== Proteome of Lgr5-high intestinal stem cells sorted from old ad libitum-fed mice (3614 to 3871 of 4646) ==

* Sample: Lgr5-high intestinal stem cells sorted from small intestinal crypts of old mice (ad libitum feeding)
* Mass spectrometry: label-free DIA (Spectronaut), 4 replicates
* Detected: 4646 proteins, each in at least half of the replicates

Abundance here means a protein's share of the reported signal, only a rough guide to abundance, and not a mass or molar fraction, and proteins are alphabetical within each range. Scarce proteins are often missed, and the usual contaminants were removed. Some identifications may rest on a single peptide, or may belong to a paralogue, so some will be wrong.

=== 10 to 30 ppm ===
gene name	accession	name
Aars2	Q14CH7	Alanine--tRNA ligase, mitochondrial
Aatf	Q9JKX4	Protein AATF
Abcb6	Q9DC29	ATP-binding cassette sub-family B member 6
Abcf3	Q8K268	ATP-binding cassette sub-family F member 3
Adgrg7	Q8BM96	Adhesion G-protein coupled receptor G7
Aga	Q64191	N(4)-(beta-N-acetylglucosaminyl)-L-asparaginase
Alkbh5	Q3TSG4	RNA demethylase ALKBH5
Ampd3	O08739	AMP deaminase 3
Anapc4	Q91W96	Anaphase-promoting complex subunit 4
Anapc7	Q9WVM3	Anaphase-promoting complex subunit 7
Ankrd28	Q505D1	Serine/threonine-protein phosphatase 6 regulatory ankyrin repeat subunit A
Antkmt	Q501J2	Adenine nucleotide translocase lysine N-methyltransferase
App	P12023	Amyloid-beta precursor protein
Arhgap17	Q3UIA2	Rho GTPase-activating protein 17
Arhgap5	P97393	Rho GTPase-activating protein 5
Arih2	Q9Z1K6	E3 ubiquitin-protein ligase ARIH2
Armh3	Q6PD19	Armadillo-like helical domain-containing protein 3
Atg5	Q99J83	Autophagy protein 5
Atp1a4	Q9WV27	Sodium/potassium-transporting ATPase subunit alpha-4
Bag3	Q9JLV1	BAG family molecular chaperone regulator 3
Bcas1	Q80YN3	Breast carcinoma-amplified sequence 1 homolog
Bcl2l1	Q64373	Bcl-2-like protein 1
Bet1	O35623	BET1 homolog
Bpgm	P15327	Bisphosphoglycerate mutase
Brd4	Q9ESU6	Bromodomain-containing protein 4
Brd8	Q8R3B7	Bromodomain-containing protein 8
Btnl1	Q7TST0	Butyrophilin-like protein 1
C1galt1c1	Q9JMG2	C1GALT1-specific chaperone 1
Carnmt1	Q80UY1	Carnosine N-methyltransferase
Ccdc134	Q8C7V8	Coiled-coil domain-containing protein 134
Ccdc43	Q9CR29	Coiled-coil domain-containing protein 43
Ccna2	P51943	Cyclin-A2
Cdkal1	Q91WE6	Threonylcarbamoyladenosine tRNA methylthiotransferase
Cdkn1b	P46414	Cyclin-dependent kinase inhibitor 1B
Cep43	Q66JX5	Centrosomal protein 43
Cggbp1	Q8BHG9	CGG triplet repeat-binding protein 1
Clasp1	Q80TV8	CLIP-associating protein 1
Clptm1l	Q8BXA5	Lipid scramblase CLPTM1L
Cnot11	Q9CWN7	CCR4-NOT transcription complex subunit 11
Cobll1	Q3UMF0	Cordon-bleu protein-like 1
Commd5	Q8R395	COMM domain-containing protein 5
Commd6	Q3V4B5	COMM domain-containing protein 6
Cops7b	Q8BV13	COP9 signalosome complex subunit 7b
Crat	P47934	Carnitine O-acetyltransferase
Ctdspl2	Q8BG15	CTD small phosphatase-like protein 2
Cyb5r1	Q9DB73	NADH-cytochrome b5 reductase 1
Cyp2b10	P12791	Cytochrome P450 2B10
Cyp2b19	O55071	Cytochrome P450 2B19
Cyp2c55	Q9D816	Cytochrome P450 2C55
Cyp2d26	Q8CIM7	Cytochrome P450 2D26
Dap	Q91XC8	Death-associated protein 1
Ddx20	Q9JJY4	Probable ATP-dependent RNA helicase DDX20
Ddx41	Q91VN6	Probable ATP-dependent RNA helicase DDX41
Dennd10	Q9D8N2	DENN domain-containing protein 10
Dnajb1	Q9QYJ3	DnaJ homolog subfamily B member 1
Dnajb12	Q9QYI4	DnaJ homolog subfamily B member 12
Dnph1	Q80VJ3	5-hydroxymethyl-dUMP N-hydrolase
Dock11	A2AF47	Dedicator of cytokinesis protein 11
Dynll1	P63168	Dynein light chain 1, cytoplasmic
Eif2b2	Q99LD9	Translation initiation factor eIF2B subunit beta
Elf3	Q3UPW2	ETS-related transcription factor Elf-3
Epb41l4b	Q9JMC8	Band 4.1-like protein 4B
Epm2aip1	Q8VEH5	EPM2A-interacting protein 1
Epn1	Q80VP1	Epsin-1
Eps15	P42567	Epidermal growth factor receptor substrate 15
Eps8	Q08509	Epidermal growth factor receptor kinase substrate 8
Esrp2	Q8K0G8	Epithelial splicing regulatory protein 2
Exoc3l4	Q6DIA2	Exocyst complex component 3-like protein 4
Exoc4	O35382	Exocyst complex component 4
Exoc5	Q3TPX4	Exocyst complex component 5
Exosc3	Q7TQK4	Exosome complex component RRP40
Ezh2	Q61188	Histone-lysine N-methyltransferase EZH2
Fabp5	Q05816	Fatty acid-binding protein 5
Fam114a2	Q8VE88	Protein FAM114A2
Fbh1	Q8K2I9	F-box DNA helicase 1
Fblim1	Q71FD7	Filamin-binding LIM protein 1
Fbxo3	Q9DC63	F-box only protein 3
Fdx2	Q9CPW2	Ferredoxin-2, mitochondrial
Flna	Q8BTM8	Filamin-A
Fmo4	Q8VHG0	Dimethylaniline monooxygenase [N-oxide-forming] 4
Foxa3	P35584	Hepatocyte nuclear factor 3-gamma
Fut8	Q9WTS2	Alpha-(1,6)-fucosyltransferase
Gabarapl2	P60521	Gamma-aminobutyric acid receptor-associated protein-like 2
Gatc	Q8CBY0	Glutamyl-tRNA(Gln) amidotransferase subunit C, mitochondrial
Gba1	P17439	Lysosomal acid glucosylceramidase
Gcnt3	Q5JCT0	Beta-1,3-galactosyl-O-glycosyl-glycoprotein beta-1,6-N-acetylglucosaminyltransferase 3
Gga1	Q8R0H9	ADP-ribosylation factor-binding protein GGA1
Ghrl	Q9EQX0	Appetite-regulating hormone
Gins4	Q99LZ3	DNA replication complex GINS protein SLD5
Gipc1	Q9Z0G0	PDZ domain-containing protein GIPC1
Glipr2	Q9CYL5	Golgi-associated plant pathogenesis-related protein 1
Gnl1	P36916	Guanine nucleotide-binding protein-like 1
Gnl2	Q99LH1	Nucleolar GTP-binding protein 2
Gnpda1	O88958	Glucosamine-6-phosphate deaminase 1
Gnpda2	Q9CRC9	Glucosamine-6-phosphate deaminase 2
Gpkow	Q56A08	G-patch domain and KOW motifs-containing protein
Gtf2e2	Q9D902	General transcription factor IIE subunit 2
Herc4	Q6PAV2	Probable E3 ubiquitin-protein ligase HERC4
Hnf1a	P22361	Hepatocyte nuclear factor 1-alpha
Hnf4g	Q9WUU6	Hepatocyte nuclear factor 4-gamma
Ier3ip1	Q9CR20	Immediate early response 3-interacting protein 1
Incenp	Q9WU62	Inner centromere protein
Inpp1	P49442	Inositol polyphosphate 1-phosphatase
Ipo11	Q8K2V6	Importin-11
Irak4	Q8R4K2	Interleukin-1 receptor-associated kinase 4
Itpk1	Q8BYN3	Inositol-tetrakisphosphate 1-kinase
Kcmf1	Q80UY2	E3 ubiquitin-protein ligase KCMF1
Keap1	Q9Z2X8	Kelch-like ECH-associated protein 1
Kit	P05532	Mast/stem cell growth factor receptor Kit
Ldlr	P35951	Low-density lipoprotein receptor
Lemd3	Q9WU40	Inner nuclear membrane protein Man1
Leo1	Q5XJE5	RNA polymerase-associated protein LEO1
Lias	Q99M04	Lipoyl synthase, mitochondrial
Limd1	Q9QXD8	LIM domain-containing protein 1
Lnpk	Q7TQ95	Endoplasmic reticulum junction formation protein lunapark
Lrrfip1	Q3UZ39	Leucine-rich repeat flightless-interacting protein 1
LRWD1	Q8BUI3	Leucine-rich repeat and WD repeat-containing protein 1
Lztfl1	Q9JHQ5	Leucine zipper transcription factor-like protein 1
Macf1	Q9QXZ0	Microtubule-actin cross-linking factor 1, isoforms 1/2/3/4
Manba	Q8K2I4	Beta-mannosidase
Map1s	Q8C052	Microtubule-associated protein 1S
Map2k4	P47809	Dual specificity mitogen-activated protein kinase kinase 4
Mdc1	Q5PSV9	Mediator of DNA damage checkpoint protein 1
Mepce	Q8K3A9	7SK snRNA methylphosphate capping enzyme
Mfn1	Q811U4	Mitofusin-1
Mlx	O08609	Max-like protein X
Mmaa	Q8C7H1	Methylmalonic aciduria type A homolog, mitochondrial
Mms19	Q9D071	MMS19 nucleotide excision repair protein homolog
Mmtag2	Q99LX5	Multiple myeloma tumor-associated protein 2 homolog
Mre11	Q61216	Double-strand break repair protein MRE11
Mrfap1	Q9CQL7	MORF4 family-associated protein 1
Mrpl2	Q9D773	Large ribosomal subunit protein uL2m
Mtif3	Q9CZD5	Translation initiation factor IF-3, mitochondrial
Mto1	Q923Z3	5-taurinomethyluridine-[tRNA] synthase subunit MTO1, mitochondrial
Mtpap	Q9D0D3	Poly(A) RNA polymerase, mitochondrial
Naaa	Q9D7V9	N-acylethanolamine-hydrolyzing acid amidase
Naf1	Q3UMQ8	H/ACA ribonucleoprotein complex non-core subunit NAF1
Ncor1	Q60974	Nuclear receptor corepressor 1
Nek9	Q8K1R7	Serine/threonine-protein kinase Nek9
Nenf	Q9CQ45	Neudesin
Ngdn	Q9DB96	Neuroguidin
Nhlrc3	Q8CCH2	NHL repeat-containing protein 3
Nisch	Q80TM9	Nischarin
Nlrc4	Q3UP24	NLR family CARD domain-containing protein 4
Nmes1	Q810Q5	Normal mucosa of esophagus-specific gene 1 protein
Noa1	Q9JJG9	Nitric oxide-associated protein 1
Noc4l	Q8BHY2	Nucleolar complex protein 4 homolog
Nsd3	Q6P2L6	Histone-lysine N-methyltransferase NSD3
Nt5c2	Q3V1L4	Cytosolic purine 5'-nucleotidase
Nxt1	Q9QZV9	NTF2-related export protein 1
Ogfr	Q99PG2	Opioid growth factor receptor
Osbpl6	Q8BXR9	Oxysterol-binding protein-related protein 6
Osbpl9	A2A8Z1	Oxysterol-binding protein-related protein 9
P01654	P01654	Ig kappa chain V-III region PC 2880/PC 1229
Pard3	Q99NH2	Partitioning defective 3 homolog
Parl	Q5XJY4	Presenilin-associated rhomboid-like protein, mitochondrial
Pcid2	Q8BFV2	PCI domain-containing protein 2
Pcm1	Q9R0L6	Pericentriolar material 1 protein
Pde4dip	Q80YT7	Myomegalin
Pex14	Q9R0A0	Peroxisomal membrane protein PEX14
Pex3	Q9QXY9	Peroxisomal biogenesis factor 3
Pgam5	Q8BX10	Serine/threonine-protein phosphatase PGAM5, mitochondrial
Phax	Q9JJT9	Phosphorylated adapter RNA export protein
Pip4k2c	Q91XU3	Phosphatidylinositol 5-phosphate 4-kinase type-2 gamma
Plpp2	Q9DAX2	Phospholipid phosphatase 2
Plpp6	Q9D4F2	Polyisoprenoid diphosphate/phosphate phosphohydrolase PLPP6
Poglut1	Q8BYB9	Protein O-glucosyltransferase 1
Polr1d	P97304	DNA-directed RNA polymerases I and III subunit RPAC2
Polr2j	O08740	DNA-directed RNA polymerase II subunit RPB11
Pou2f1	P25425	POU domain, class 2, transcription factor 1
Ppp1r21	Q3TDD9	Protein phosphatase 1 regulatory subunit 21
Ppp3r1	Q63810	Calcineurin subunit B type 1
Prkacb	P68181	cAMP-dependent protein kinase catalytic subunit beta
Prom1	O54990	Prominin-1
Prorp	Q8JZY4	Mitochondrial ribonuclease P catalytic subunit
Prr15	Q9D1T5	Proline-rich protein 15
Ptrhd1	D3Z4S3	Putative peptidyl-tRNA hydrolase PTRHD1
Pts	Q9R1Z7	6-pyruvoyl tetrahydrobiopterin synthase
Pyurf	Q9D1C3	Protein preY, mitochondrial
Q5EBG8	Q5EBG8	Uncharacterized protein C1orf50 homolog
Q6PIU9	Q6PIU9	Uncharacterized protein FLJ45252 homolog
Q8VE95	Q8VE95	UPF0598 protein C8orf82 homolog
Q9D937	Q9D937	Uncharacterized protein C11orf98 homolog
Qrich1	Q3UA37	Transcriptional regulator QRICH1
Rab17	P35292	Ras-related protein Rab-17
Rab4a	P56371	Ras-related protein Rab-4A
Ralgapb	Q8BQZ4	Ral GTPase-activating protein subunit beta
Ranbp10	Q6VN19	Ran-binding protein 10
Rbm19	Q8R3C6	Probable RNA-binding protein 19
Rbm45	Q8BHN5	RNA-binding protein 45
Rbm5	Q91YE7	RNA-binding protein 5
Rcc1l	Q9CYF5	RCC1-like G exchanging factor-like protein
Rela	Q04207	Transcription factor p65
Retreg3	Q9CQV4	Reticulophagy regulator 3
Rimoc1	Q8BR90	RAB7A-interacting MON1-CCZ1 complex subunit 1
Riox1	Q9JJF3	Ribosomal oxygenase 1
Rnf114	Q9ET26	E3 ubiquitin-protein ligase RNF114
Rngtt	O55236	mRNA-capping enzyme
RO60	O08848	RNA-binding protein Ro60
Rpap3	Q9D706	RNA polymerase II-associated protein 3
Rpe	Q8VEE0	Ribulose-phosphate 3-epimerase
Rpp38	Q80UU2	Ribonuclease P protein subunit p38
Saysd1	Q8K190	SAYSvFN domain-containing protein 1
Sco2	Q8VCL2	Protein SCO2 homolog, mitochondrial
Scyl1	Q9EQC5	N-terminal kinase-like protein
Scyl2	Q8CFE4	SCY1-like protein 2
Sdf2l1	Q9ESP1	Stromal cell-derived factor 2-like protein 1
Sdf4	Q61112	45 kDa calcium-binding protein
Shpk	Q9D5J6	Sedoheptulokinase
Sigirr	Q9JLZ8	Single Ig IL-1-related receptor
Slc6a19	Q9D687	Sodium-dependent neutral amino acid transporter B(0)AT1
Slc7a7	Q9Z1K8	Y+L amino acid transporter 1
Slu7	Q8BHJ9	Pre-mRNA-splicing factor SLU7
Smad1	P70340	Mothers against decapentaplegic homolog 1
Smim24	Q0VG18	Small integral membrane protein 24
Sp1	O89090	Transcription factor Sp1
Spin1	Q61142	Spindlin-1
Sqstm1	Q64337	Sequestosome-1
Srek1	Q8BZX4	Splicing regulatory glutamine/lysine-rich protein 1
Ssu72	Q9CY97	RNA polymerase II subunit A C-terminal domain phosphatase SSU72
Stat3	P42227	Signal transducer and activator of transcription 3
Sumf1	Q8R0F3	Formylglycine-generating enzyme
Tagln	P37804	Transgelin
Tbce	Q8CIV8	Tubulin-specific chaperone E
Tdrd3	Q91W18	Tudor domain-containing protein 3
Tefm	Q5SSK3	Transcription elongation factor, mitochondrial
Ten1	Q9D7K2	CST complex subunit TEN1
Terf2	O35144	Telomeric repeat-binding factor 2
Thoc7	Q7TMY4	THO complex subunit 7 homolog
Tmem165	P52875	Putative divalent cation/proton antiporter TMEM165
Tnpo2	Q99LG2	Transportin-2
Tom1l1	Q923U0	TOM1-like protein 1
Tomm6	Q9CQN3	Mitochondrial import receptor subunit TOM6 homolog
Tor1a	Q9ER39	Torsin-1A
Tp53bp1	P70399	TP53-binding protein 1
Tp53rkb	Q99PW4	EKC/KEOPS complex subunit Tp53rkb
Tram1	Q91V04	Translocating chain-associated membrane protein 1
Treh	Q9JLT2	Trehalase
Trim65	Q8BFW4	E3 ubiquitin-protein ligase TRIM65
Trip10	Q8CJ53	Cdc42-interacting protein 4
Tssc4	Q9JHE7	U5 small nuclear ribonucleoprotein TSSC4
Ttc9c	Q810A3	Tetratricopeptide repeat protein 9C
Ube2r2	Q6ZWZ2	Ubiquitin-conjugating enzyme E2 R2
Ubl4a	P21126	Ubiquitin-like protein 4A
Uri1	Q3TLD5	Unconventional prefoldin RPB5 interactor
Use1	Q9CQ56	Vesicle transport protein USE1
Vamp4	O70480	Vesicle-associated membrane protein 4
Vcpip1	Q8CDG3	Deubiquitinating protein VCPIP1
Vps28	Q9D1C8	Vacuolar protein sorting-associated protein 28 homolog
Wac	Q924H7	WW domain-containing adapter protein with coiled-coil
Washc1	Q8VDD8	WASH complex subunit 1
Wdr48	Q8BH57	WD repeat-containing protein 48
Yipf4	Q8C407	Protein YIPF4
Ylpm1	Q9R0I7	YLP motif-containing protein 1
Zc3h4	Q6ZPZ3	Zinc finger CCCH domain-containing protein 4
Zfand2b	Q91X58	AN1-type zinc finger protein 2B
Zfr	O88532	Zinc finger RNA-binding protein
Znf598	Q80YR4	E3 ubiquitin-protein ligase ZNF598